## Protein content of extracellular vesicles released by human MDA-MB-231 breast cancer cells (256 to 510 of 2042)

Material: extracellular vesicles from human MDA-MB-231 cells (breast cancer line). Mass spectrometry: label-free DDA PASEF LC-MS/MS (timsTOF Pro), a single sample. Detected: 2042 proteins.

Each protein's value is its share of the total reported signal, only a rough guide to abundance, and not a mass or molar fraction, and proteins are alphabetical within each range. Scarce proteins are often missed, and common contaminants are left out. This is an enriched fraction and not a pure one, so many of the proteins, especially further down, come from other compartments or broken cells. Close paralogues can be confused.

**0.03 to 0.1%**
symbol,protein name,annotated in
ABCE1,ATP-binding cassette sub-family E member 1,cytoplasm and mitochondrion
ACLY,ATP-citrate synthase,cytoplasm and cytosol
ACTG1,"Actin, cytoplasmic 2",cytoplasm and cytoskeleton
ACTR2,Actin-related protein 2,cytoplasm and cytoskeleton
ACTR3,Actin-related protein 3,cytoplasm and cytoskeleton
ADGRE5,Adhesion G protein-coupled receptor E5,cell membrane and secreted
AGRN,Agrin,secreted and extracellular space
AHNAK2,Protein AHNAK2,nucleus
ALDH16A1,Aldehyde dehydrogenase family 16 member A1,
ALDOC,Fructose-bisphosphate aldolase C,
ANXA3,Annexin A3,
ANXA7,Annexin A7,
ARF6,ADP-ribosylation factor 6,cytoplasm and cytosol
ARPC4,Actin-related protein 2/3 complex subunit 4,cytoplasm and cytoskeleton
ATP5PF,"ATP synthase peripheral stalk subunit F6, mitochondrial",mitochondrion
ATP6V1A,V-type proton ATPase catalytic subunit A,cytoplasm and cytosol
C1QBP,"Complement component 1 Q subcomponent-binding protein, mitochondrial",mitochondrion and nucleus
C1R,Complement C1r subcomponent,secreted and cell surface
CAD,Multifunctional protein CAD,cytoplasm and nucleus
CALU,Calumenin,endoplasmic reticulum and Golgi
CAPG,Macrophage-capping protein,nucleus and cytoplasm
CAPZA1,F-actin-capping protein subunit alpha-1,cytoplasm and cytoskeleton
CAPZB,F-actin-capping protein subunit beta,cytoplasm and cytoskeleton
CAVIN1,Caveolae-associated protein 1,membrane and caveola
CAVIN2,Caveolae-associated protein 2,cytoplasm and cytosol
CCT6B,T-complex protein 1 subunit zeta-2,cytoplasm
CD59,CD59 glycoprotein,cell membrane and secreted
CD63,CD63 antigen,cell membrane and lysosome
CDC27,Cell division cycle protein 27 homolog,nucleus and cytoplasm
CDC37,Hsp90 co-chaperone Cdc37,cytoplasm
CDK1,Cyclin-dependent kinase 1,nucleus and cytoplasm
CKAP4,Cytoskeleton-associated protein 4,endoplasmic reticulum and cell membrane
CLTB,Clathrin light chain B,cytoplasmic vesicle membrane and membrane
CNN2,Calponin-2,
CNP,"2',3'-cyclic-nucleotide 3'-phosphodiesterase",membrane and melanosome
COL4A2,Collagen alpha-2(IV) chain,secreted and extracellular space
COPG1,Coatomer subunit gamma-1,cytoplasm and Golgi
COX5A,"Cytochrome c oxidase subunit 5A, mitochondrial",mitochondrion
CP,Ceruloplasmin,secreted
CPN1,Carboxypeptidase N catalytic chain,secreted and extracellular space
CPNE3,Copine-3,nucleus and cytoplasm
CSNK2A1,Casein kinase II subunit alpha,nucleus
CSNK2A3,Casein kinase II subunit alpha 3,
CYB5R3,NADH-cytochrome b5 reductase 3,endoplasmic reticulum and mitochondrion
DARS1,"Aspartate--tRNA ligase, cytoplasmic",cytoplasm and cytosol
DBI,Acyl-CoA-binding protein,endoplasmic reticulum and Golgi
DDAH1,"N(G),N(G)-dimethylarginine dimethylaminohydrolase 1",
DDOST,Dolichyl-diphosphooligosaccharide--protein glycosyltransferase 48 kDa subunit,endoplasmic reticulum
DDX46,Probable ATP-dependent RNA helicase DDX46,nucleus and cajal body
DHX9,ATP-dependent RNA helicase A,nucleus and nucleoplasm
DLG1,Disks large homolog 1,cell membrane and basolateral cell membrane
DNAJA2,DnaJ homolog subfamily A member 2,membrane
EEF1D,Elongation factor 1-delta,nucleus
EHD1,EH domain-containing protein 1,recycling endosome membrane and early endosome membrane
EHD3,EH domain-containing protein 3,recycling endosome membrane and cell membrane
EIF3B,Eukaryotic translation initiation factor 3 subunit B,cytoplasm and stress granule
EIF3D,Eukaryotic translation initiation factor 3 subunit D,cytoplasm
EIF3F,Eukaryotic translation initiation factor 3 subunit F,cytoplasm
EIF3G,Eukaryotic translation initiation factor 3 subunit G,cytoplasm and nucleus
EIF3I,Eukaryotic translation initiation factor 3 subunit I,cytoplasm
EIF3M,Eukaryotic translation initiation factor 3 subunit M,cytoplasm
ENAH,Protein enabled homolog,cytoplasm and cytoskeleton
ENG,Endoglin,cell membrane
EPB41,Protein 4.1,cytoplasm and cytoskeleton
EPB41L2,Band 4.1-like protein 2,cytoplasm and cytoskeleton
F10,Coagulation factor X,secreted
F3,Tissue factor,membrane and secreted
FAF2,FAS-associated factor 2,cytoplasm and lipid droplet
FBL,rRNA 2'-O-methyltransferase fibrillarin,nucleus and nucleolus
FERMT2,Fermitin family homolog 2,cytoplasm and cell cortex
FERMT3,Fermitin family homolog 3,cell projection and podosome
FH,"Fumarate hydratase, mitochondrial",mitochondrion and cytoplasm
FKBP4,Peptidyl-prolyl cis-trans isomerase FKBP4,cytoplasm and cytosol
FLOT1,Flotillin-1,cell membrane and endosome
FSCN1,Fascin,cytoplasm and cytosol
GDI2,Rab GDP dissociation inhibitor beta,cytoplasm and membrane
GEMIN5,Gem-associated protein 5,nucleus and nucleoplasm
GFPT2,Glutamine--fructose-6-phosphate aminotransferase [isomerizing] 2,
GLO1,Lactoylglutathione lyase,
GNA11,Guanine nucleotide-binding protein subunit alpha-11,cell membrane and cytoplasm
GNAL,Guanine nucleotide-binding protein G(olf) subunit alpha,cell membrane
GNAQ,Guanine nucleotide-binding protein G(q) subunit alpha,cell membrane and Golgi
GNB2,Guanine nucleotide-binding protein G(I)/G(S)/G(T) subunit beta-2,cytoplasm and perinuclear region
GNG11,Guanine nucleotide-binding protein G(I)/G(S)/G(O) subunit gamma-11,cell membrane
GSN,Gelsolin,cytoplasm and cytoskeleton
GSTO1,Glutathione S-transferase omega-1,cytoplasm and cytosol
GSTP1,Glutathione S-transferase P,cytoplasm and mitochondrion
GYG1,Glycogenin-1,cytoplasm and nucleus
HINT1,Adenosine 5'-monophosphoramidase HINT1,cytoplasm and nucleus
HLA-C,"HLA class I histocompatibility antigen, C alpha chain",cell membrane and endoplasmic reticulum
HM13,Signal peptide peptidase,endoplasmic reticulum and membrane
HMGB1,High mobility group protein B1,nucleus and chromosome
HMGB1P1,High mobility group protein B1-like 1,nucleus and chromosome
HNRNPA0,Heterogeneous nuclear ribonucleoprotein A0,nucleus
HNRNPA3,Heterogeneous nuclear ribonucleoprotein A3,nucleus
HNRNPH1,Heterogeneous nuclear ribonucleoprotein H,nucleus and nucleoplasm
HNRNPL,Heterogeneous nuclear ribonucleoprotein L,nucleus and nucleoplasm
HPCAL1,Hippocalcin-like protein 1,membrane
HSP90B2P,Putative endoplasmin-like protein,
HSPG2,Basement membrane-specific heparan sulfate proteoglycan core protein,secreted and extracellular space
HSPH1,Heat shock protein 105 kDa,cytoplasm
IDH1,Isocitrate dehydrogenase [NADP] cytoplasmic,cytoplasm and cytosol
IMMT,MICOS complex subunit MIC60,mitochondrion
ITGA6,Integrin alpha-6,cell membrane
KHSRP,Far upstream element-binding protein 2,nucleus and cytoplasm
KPNA2,Importin subunit alpha-1,cytoplasm and nucleus
KRT7,"Keratin, type II cytoskeletal 7",cytoplasm
LAMB2,Laminin subunit beta-2,secreted and extracellular space
LAMC2,Laminin subunit gamma-2,secreted and extracellular space
LMAN1,Protein ERGIC-53,endoplasmic reticulum and Golgi
M6PR,Cation-dependent mannose-6-phosphate receptor,lysosome
MAP1A,Microtubule-associated protein 1A,cytoplasm and cytoskeleton
MAPRE1,Microtubule-associated protein RP/EB family member 1,cytoplasm and cytoskeleton
MARCKSL1,MARCKS-related protein,cytoplasm and cytoskeleton
MATR3,Matrin-3,nucleus
MBP,Myelin basic protein,myelin membrane and nucleus
MCM6,DNA replication licensing factor MCM6,nucleus and chromosome
MDH2,"Malate dehydrogenase, mitochondrial",mitochondrion
MEAK7,MTOR-associated protein MEAK7,membrane and cytoplasm
MIF,Macrophage migration inhibitory factor,secreted and cytoplasm
MTHFD1,"C-1-tetrahydrofolate synthase, cytoplasmic",cytoplasm
MYADM,Myeloid-associated differentiation marker,membrane
MYO6,Unconventional myosin-VI,Golgi and nucleus
NACA,"Nascent polypeptide-associated complex subunit alpha, muscle-specific form",cytoplasm and nucleus
NCL,Nucleolin,nucleus and nucleolus
NEDD8,Ubiquitin-like protein NEDD8,nucleus
NEK9,Serine/threonine-protein kinase Nek9,cytoplasm and nucleus
NHERF1,Na(+)/H(+) exchange regulatory cofactor NHE-RF1,cytoplasm and apical cell membrane
NIBAN1,Protein Niban 1,cytoplasm and membrane
NPTN,Neuroplastin,cell membrane and postsynaptic density
PA2G4,Proliferation-associated protein 2G4,cytoplasm and nucleus
PABPC1L,Polyadenylate-binding protein 1-like,cytoplasm
PAFAH1B2,Platelet-activating factor acetylhydrolase IB subunit alpha2,cytoplasm
PAK1,Serine/threonine-protein kinase PAK 1,cytoplasm and cell junction
PAK2,Serine/threonine-protein kinase PAK 2,cytoplasm and nucleus
PAK3,Serine/threonine-protein kinase PAK 3,cytoplasm
PARK7,Parkinson disease protein 7,cell membrane and cytoplasm
PCBP1,Poly(rC)-binding protein 1,nucleus and cytoplasm
PCBP2,Poly(rC)-binding protein 2,nucleus and cytoplasm
PDCD6,Programmed cell death protein 6,endoplasmic reticulum and cytoplasmic vesicle
PDIA4,Protein disulfide-isomerase A4,endoplasmic reticulum and melanosome
PEBP1,Phosphatidylethanolamine-binding protein 1,cytoplasm
PHB1,Prohibitin 1,mitochondrion and nucleus
PHB2,Prohibitin-2,mitochondrion and cytoplasm
PIP4K2A,Phosphatidylinositol 5-phosphate 4-kinase type-2 alpha,cell membrane and nucleus
PLCG1,"1-phosphatidylinositol 4,5-bisphosphate phosphodiesterase gamma-1",cell projection and lamellipodium
PLEC,Plectin,cytoplasm and cytoskeleton
PLS3,Plastin-3,cytoplasm
PNP,Purine nucleoside phosphorylase,cytoplasm
PPA1,Inorganic pyrophosphatase,cytoplasm
PPIAL4A,Peptidyl-prolyl cis-trans isomerase A-like 4A,cytoplasm
PPP2CA,Serine/threonine-protein phosphatase 2A catalytic subunit alpha isoform,cytoplasm and nucleus
PPP2CB,Serine/threonine-protein phosphatase 2A catalytic subunit beta isoform,cytoplasm and nucleus
PPP2R1A,Serine/threonine-protein phosphatase 2A 65 kDa regulatory subunit A alpha isoform,cytoplasm and nucleus
PRDX5,"Peroxiredoxin-5, mitochondrial",mitochondrion and cytoplasm
PRKCB,Protein kinase C beta type,cytoplasm and nucleus
PSMC1,26S proteasome regulatory subunit 4,cytoplasm and nucleus
PSMC2,26S proteasome regulatory subunit 7,cytoplasm
PSMC3,26S proteasome regulatory subunit 6A,cytoplasm and nucleus
PSMC4,26S proteasome regulatory subunit 6B,cytoplasm and nucleus
PSMC6,26S proteasome regulatory subunit 10B,cytoplasm and nucleus
PSMD13,26S proteasome non-ATPase regulatory subunit 13,
PSMD14,26S proteasome non-ATPase regulatory subunit 14,
PSME1,Proteasome activator complex subunit 1,
PTGES3,Prostaglandin E synthase 3,cytoplasm
PVR,Poliovirus receptor,cell membrane and secreted
Q56UQ5,TPT1-like protein,
RAB14,Ras-related protein Rab-14,recycling endosome and early endosome membrane
RAB1A,Ras-related protein Rab-1A,Golgi and endoplasmic reticulum
RAB1B,Ras-related protein Rab-1B,cytoplasm and membrane
RAB1C,Putative Ras-related protein Rab-1C,membrane and cytoplasm
RAB27A,Ras-related protein Rab-27A,membrane and melanosome
RAB5C,Ras-related protein Rab-5C,cell membrane and early endosome membrane
RAB8A,Ras-related protein Rab-8A,cell membrane and Golgi
RAC1,Ras-related C3 botulinum toxin substrate 1,cell membrane and melanosome
RAD23B,UV excision repair protein RAD23 homolog B,nucleus and cytoplasm
RALA,Ras-related protein Ral-A,cell membrane and cleavage furrow
RANGAP1,Ran GTPase-activating protein 1,cytoplasm and nucleus
RCN1,Reticulocalbin-1,endoplasmic reticulum
RDX,Radixin,cell membrane and cytoplasm
RFTN1,Raftlin,cell membrane and cytoplasm
RPL10,Large ribosomal subunit protein uL16,cytoplasm
RPL10A,Large ribosomal subunit protein uL1,cytoplasm
RPL10L,Ribosomal protein uL16-like,cytoplasm
RPL14,Large ribosomal subunit protein eL14,cytoplasm
RPL15,Large ribosomal subunit protein eL15,cytoplasm
RPL18,Large ribosomal subunit protein eL18,cytoplasm and cytosol
RPL18A,Large ribosomal subunit protein eL20,cytoplasm
RPL21,Large ribosomal subunit protein eL21,cytoplasm and cytosol
RPL23,Large ribosomal subunit protein uL14,cytoplasm
RPL28,Large ribosomal subunit protein eL28,cytoplasm
RPL3,Large ribosomal subunit protein uL3,nucleus and nucleolus
RPL32,Large ribosomal subunit protein eL32,cytoplasm
RPL7,Large ribosomal subunit protein uL30,cytoplasm
RPL7A,Large ribosomal subunit protein eL8,cytoplasm
RPL8,Large ribosomal subunit protein uL2,cytoplasm
RPL9,Large ribosomal subunit protein uL6,cytoplasm
RPN1,Dolichyl-diphosphooligosaccharide--protein glycosyltransferase subunit 1,endoplasmic reticulum and melanosome
RPN2,Dolichyl-diphosphooligosaccharide--protein glycosyltransferase subunit 2,endoplasmic reticulum
RPS11,Small ribosomal subunit protein uS17,cytoplasm and nucleus
RPS12,Small ribosomal subunit protein eS12,cytoplasm and nucleus
RPS14,Small ribosomal subunit protein uS11,cytoplasm and nucleus
RPS16,Small ribosomal subunit protein uS9,cytoplasm and nucleus
RPS2,Small ribosomal subunit protein uS5,cytoplasm and nucleus
RPS5,Small ribosomal subunit protein uS7,cytoplasm and nucleus
RPS8,Small ribosomal subunit protein eS8,cytoplasm and membrane
RRAS2,Ras-related protein R-Ras2,cell membrane and Golgi
RRM1,Ribonucleoside-diphosphate reductase large subunit,cytoplasm
S100A16,Protein S100-A16,nucleus and nucleolus
SARS1,"Serine--tRNA ligase, cytoplasmic",cytoplasm and nucleus
SEC16A,Protein transport protein Sec16A,endoplasmic reticulum and Golgi
SEPTIN2,Septin-2,cytoplasm and cytoskeleton
SEPTIN7,Septin-7,cytoplasm and chromosome
SERPINH1,Serpin H1,endoplasmic reticulum
SF3B2,Splicing factor 3B subunit 2,nucleus
SFPQ,"Splicing factor, proline- and glutamine-rich",nucleus and cytoplasm
SH3BGRL3,SH3 domain-binding glutamic acid-rich-like protein 3,cytoplasm and cytosol
SLC25A5,ADP/ATP translocase 2,mitochondrion and membrane
SMPDL3B,Acid sphingomyelinase-like phosphodiesterase 3b,secreted and cell membrane
SNAP23,Synaptosomal-associated protein 23,cell membrane and synapse
SPTAN1,"Spectrin alpha chain, non-erythrocytic 1",cytoplasm and cytoskeleton
SQSTM1,Sequestosome-1,cytoplasmic vesicle and autophagosome
SRI,Sorcin,cytoplasm and sarcoplasmic reticulum membrane
ST13,Hsc70-interacting protein,cytoplasm
ST13P4,Putative protein FAM10A4,cytoplasm
ST13P5,Putative protein FAM10A5,cytoplasm
STIP1,Stress-induced-phosphoprotein 1,cytoplasm and nucleus
STOML2,"Stomatin-like protein 2, mitochondrial",cell membrane and mitochondrion
STOML3,Stomatin-like protein 3,cell membrane
STRAP,Serine-threonine kinase receptor-associated protein,cytoplasm and nucleus
STXBP2,Syntaxin-binding protein 2,
SUB1,Activated RNA polymerase II transcriptional coactivator p15,nucleus
TAGLN2,Transgelin-2,
TALDO1,Transaldolase,nucleus and cytoplasm
THBS2,Thrombospondin-2,
TJP2,Tight junction protein 2,cell junction and adherens junction
TKT,Transketolase,
TMED10,Transmembrane emp24 domain-containing protein 10,endoplasmic reticulum and Golgi
TNFRSF10B,Tumor necrosis factor receptor superfamily member 10B,membrane
TPD52L2,Tumor protein D54,
TPM3,Tropomyosin alpha-3 chain,cytoplasm and cytoskeleton
TRIM28,Transcription intermediary factor 1-beta,nucleus
TUBA1C,Tubulin alpha-1C chain,cytoplasm and cytoskeleton
TUFM,"Elongation factor Tu, mitochondrial",mitochondrion
TXNL1,Thioredoxin-like protein 1,cytoplasm and nucleus
UBE2N,Ubiquitin-conjugating enzyme E2 N,nucleus and cytoplasm
UBE2NL,Putative ubiquitin-conjugating enzyme E2 N-like,
UQCRC2,"Cytochrome b-c1 complex subunit 2, mitochondrial",mitochondrion
VASP,Vasodilator-stimulated phosphoprotein,cytoplasm and cytoskeleton
VAT1,Synaptic vesicle membrane protein VAT-1 homolog,cytoplasm and mitochondrion
VDAC2,Non-selective voltage-gated ion channel VDAC2,mitochondrion and membrane
WDR48,WD repeat-containing protein 48,nucleus and cytoplasm
XRCC6,X-ray repair cross-complementing protein 6,nucleus and chromosome
YBX1,Y-box-binding protein 1,cytoplasm and nucleus
YWHAH,14-3-3 protein eta,